Mus musculus Ptprr Receptor-type tyrosine-protein phosphatase R

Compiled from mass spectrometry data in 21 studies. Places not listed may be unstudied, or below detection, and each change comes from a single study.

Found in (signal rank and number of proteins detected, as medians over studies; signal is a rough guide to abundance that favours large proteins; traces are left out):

cortico-hippocampal neurons	no. 340 of 3800 (1 study)
cerebrospinal fluid	no. 1400 of 2200 (1 study)
nucleus accumbens	no. 2700 of 5400 (1 study)
cerebellum	no. 3400 of 6600 (3 studies, 3300 to 3400)
cortex	no. 4400 of 6700 (1 study)
striatum	no. 4800 of 7800 (3 studies, 3000 to 5200)
cerebral cortex	no. 4600 of 7200 (3 studies, 4200 to 5200)
brain	no. 4900 of 8100 (4 studies, 3100 to 6100)
hippocampal neurons	no. 4900 of 8000 (1 study)
hippocampus	no. 4700 of 7300 (5 studies, 2600 to 5500)
cortical neurons	no. 5600 of 8600 (1 study)

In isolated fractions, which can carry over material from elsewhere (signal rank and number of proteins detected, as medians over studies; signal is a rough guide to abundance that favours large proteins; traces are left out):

brain, extracellular vesicles	no. 1100 of 3700 (1 study)

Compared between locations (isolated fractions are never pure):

cerebellum vs frontal cortex [Mus musculus]: 1.7x lower (n=8)